# GDI1250, Putative L-asparaginase II protein, Gluconacetobacter diazotrophicus

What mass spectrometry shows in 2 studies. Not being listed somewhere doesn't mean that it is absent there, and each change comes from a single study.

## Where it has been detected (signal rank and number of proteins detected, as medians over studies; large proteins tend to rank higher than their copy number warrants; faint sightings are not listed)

- cultured cells — no. 180 of 690 (1 study)

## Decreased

- Gluconacetobacter diazotrophicus PAL5 cells grown to exponential phase | 2.5 mM CoCl2 vs untreated | 1.8× (n=3)
- Gluconacetobacter diazotrophicus PAL5 cell cultures | 3.5 mM zinc chloride (12 h) vs untreated | 1.9× (n=3)